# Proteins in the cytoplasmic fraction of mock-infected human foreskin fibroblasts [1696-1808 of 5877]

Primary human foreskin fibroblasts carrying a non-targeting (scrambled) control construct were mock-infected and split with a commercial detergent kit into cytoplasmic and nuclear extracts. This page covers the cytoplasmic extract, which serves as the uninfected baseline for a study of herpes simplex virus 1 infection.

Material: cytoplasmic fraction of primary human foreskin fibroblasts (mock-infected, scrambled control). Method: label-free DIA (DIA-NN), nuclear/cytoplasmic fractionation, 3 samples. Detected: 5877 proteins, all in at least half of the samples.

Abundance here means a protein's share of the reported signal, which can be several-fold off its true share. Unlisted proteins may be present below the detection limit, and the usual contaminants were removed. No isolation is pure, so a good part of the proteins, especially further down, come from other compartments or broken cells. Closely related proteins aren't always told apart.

Rank	Gene name	Share (ppm)
1696	STXBP5	76
1697	HGH1	76
1698	CTBP2	76
1699	LARP4B	76
1700	CLCN7	76
1701	DBN1	76
1702	MAVS	76
1703	PFAS	76
1704	NAA50	76
1705	DHRS4	76
1706	SPHK1	76
1707	AFG3L2	76
1708	DNAAF5	76
1709	CYBRD1	76
1710	CHMP1B	76
1711	CHMP2B	76
1712	TMED2	76
1713	WASHC2A/WASHC2C	76
1714	COL22A1	76
1715	MRPL22	75
1716	GOSR2	75
1717	GMFB	75
1718	CD151	75
1719	COPS5	75
1720	SEC23IP	75
1721	RCC1	75
1722	SYNGR1	75
1723	GSDMD	75
1724	KGD4	75
1725	PSMB8	75
1726	PREB	75
1727	HGS	75
1728	SART3	75
1729	RALB	75
1730	RAB34	75
1731	ERBIN	75
1732	UBA3	75
1733	CYB5R1	74
1734	SLC25A22	74
1735	HNRNPH2	74
1736	PEX12	74
1737	SNRPF	74
1738	PPP6C	74
1739	TRIO	74
1740	HEBP2	74
1741	PXDN	74
1742	OGT	74
1743	RARS2	74
1744	NDUFB6	74
1745	NAGA	74
1746	DDX42	74
1747	IGF2BP3	74
1748	SPTLC1	74
1749	LRRC15	74
1750	SH3BP4	74
1751	SRSF11	74
1752	MRPL45	74
1753	VAMP5	74
1754	IGBP1	74
1755	GOPC	74
1756	ATP6V1H	74
1757	ARF5	73
1758	PFDN6	73
1759	ATP6V0D1	73
1760	PYGM	73
1761	HMGCL	73
1762	PEF1	73
1763	MAP2K2	73
1764	EPG5	73
1765	PREP	73
1766	CACYBP	73
1767	PITPNB	73
1768	L3HYPDH	73
1769	OCIAD1	73
1770	ME2	73
1771	KCTD10	73
1772	ATAD3A	73
1773	ASAP3	73
1774	SGTA	73
1775	PIK3C3	73
1776	ATP6AP1	73
1777	SERPINE2	72
1778	SRRT	72
1779	HMGCS1	72
1780	MRI1	72
1781	SNTB2	72
1782	TMTC3	72
1783	DCTD	72
1784	PMM2	72
1785	MTCH1	72
1786	SASH1	72
1787	SNX15	72
1788	SPAG9	72
1789	RRAGC	72
1790	GALNT2	72
1791	CLIP2	72
1792	RAB8A	72
1793	VPS25	72
1794	GYS1	71
1795	SMTN	71
1796	DNAJC3	71
1797	PPP2R5D	71
1798	DOCK10	71
1799	PURB	71
1800	CPSF6	71
1801	OSTF1	71
1802	TJP2	71
1803	LMOD1	71
1804	TMEM263	71
1805	PDCD1LG2	71
1806	DNM2	71
1807	RRM2	71
1808	TIPRL	71